**Lipid differences in dried blood spots from older diabetic versus non-diabetic men**

Dried blood spots collected around 2000–2001 and stored at room temperature for about 15 years were compared between older men with diabetes and those with normal metabolic profiles. The diabetic men were also selected for high body mass index, high triglycerides and glucose, and low HDL cholesterol, so the comparison reflects this whole metabolic picture rather than diabetes alone. Lipids were measured by reversed-phase LC-MS in positive ion mode.

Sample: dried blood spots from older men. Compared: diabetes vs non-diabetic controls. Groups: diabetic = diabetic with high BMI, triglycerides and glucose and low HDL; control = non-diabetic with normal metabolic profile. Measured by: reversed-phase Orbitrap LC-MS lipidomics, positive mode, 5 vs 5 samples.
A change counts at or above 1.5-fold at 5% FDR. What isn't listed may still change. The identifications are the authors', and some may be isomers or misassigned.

Of 218 compounds tested, 41 were higher and 16 lower in “diabetic” than in “control”.

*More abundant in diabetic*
Metabolite	Fold
TG 46:1	4.9-fold
TG 12:0_16:0_16:0 or TG 14:0_14:0_16:0	4.8-fold
TG 14:0_16:0_18:1 or TG 16:0_16:0_16:1	4.7-fold
TG 16:0_18:0_18:1	3.9-fold
TG 48:2	3.8-fold
TG 16:0_17:0_18:1	3.7-fold
TG 44:1	3.6-fold
TG 12:0_14:0_16:0	3.4-fold
TG 17:0_18:0_18:1	3.4-fold
TG 56:2	3.3-fold
TG 15:0_16:0_18:1	3.3-fold
TG 16:0_16:0_16:0	3.3-fold
TG 53:2	3.2-fold
TG 49:0	3.1-fold
TG 42:1	3.1-fold
TG 51:2	3.1-fold
TG 46:2	3-fold
TG 16:0_16:0_18:1	2.9-fold
TG 54:2	2.7-fold
TG 49:2	2.7-fold
TG 18:1_18:1_22:1	2.6-fold
TG 16:0_16:0_18:2 or TG 16:0_16:1_18:1	2.5-fold
TG 18:0_18:0_18:1	2.5-fold
TG 15:0_18:1_18:2 or TG 16:1_17:1_18:1	2.4-fold
TG 53:3	2.4-fold
TG 16:0_16:0_18:0	2.4-fold
DG 16:0_18:1	2.3-fold
TG 18:1_18:1_22:0	2.2-fold
TG 47:0	2.1-fold
TG 50:3	2.1-fold
DG 18:1_18:1	2-fold
MG 18:1	2-fold
TG 18:1_18:1_20:1	2-fold
TG 16:0_18:1_22:0	1.9-fold
DG 16:0_18:0	1.8-fold
TG 52:4	1.8-fold
DG 17:1_18:1	1.8-fold
TG 16:0_18:1_18:1	1.8-fold
DG 18:1_20:1	1.8-fold
TG 46:3	1.7-fold
TG 16:1_18:1_18:1 or TG 16:0_18:1_18:2	1.7-fold

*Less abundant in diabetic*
Molecule	Fold
TG 18:2_18:3_22:6	4.7-fold
TG 54:7	2.9-fold
PE P-18:1/22:6	2.2-fold
PC 18:1_22:6	2.1-fold
TG 16:1_18:2_18:3	2.1-fold
PC 18:2_19:0	2-fold
LPC 22:6	2-fold
PC 18:2/18:2	1.9-fold
PC 16:1_22:6	1.8-fold
PE P-20:0/22:6	1.8-fold
PC 16:0/20:3 or PC 18:1_18:2	1.7-fold
LPC 18:2	1.7-fold
GalCer 18:1;O2/16:0	1.7-fold
PC 15:0/20:3	1.7-fold
TG 52:7	1.6-fold
PC 17:0/22:5	1.6-fold

The increases are almost entirely triacylglycerols, many with saturated or monounsaturated chains, together with a few diacylglycerols; this matches the high blood triglycerides used to select the cases. Lipids carrying polyunsaturated chains, especially 22:6, tend to be lower in the diabetic group.